## PRKACA – cAMP-dependent protein kinase catalytic subunit alpha, Equus caballus

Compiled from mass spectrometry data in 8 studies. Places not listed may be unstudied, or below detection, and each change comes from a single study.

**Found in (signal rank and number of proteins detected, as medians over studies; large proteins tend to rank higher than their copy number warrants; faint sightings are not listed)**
  sperm — #56 of 190 (2 studies, 50 to 61)
  right ventricle — #790 of 4600 (1 study)
  seminal plasma — #290 of 550 (1 study)
  left ventricle — #810 of 3600 (2 studies, 450 to 1200)
  right atrium — #850 of 3900 (2 studies, 640 to 1100)
  left atrium — #1000 of 3100 (3 studies, 620 to 1200)
  deep digital flexor tendon — #1500 of 3900 (1 study)
  common digital extensor tendon — #1600 of 3800 (1 study)
  endometrium — #1200 of 2000 (1 study)
  superficial digital flexor tendon — #2000 of 4600 (1 study)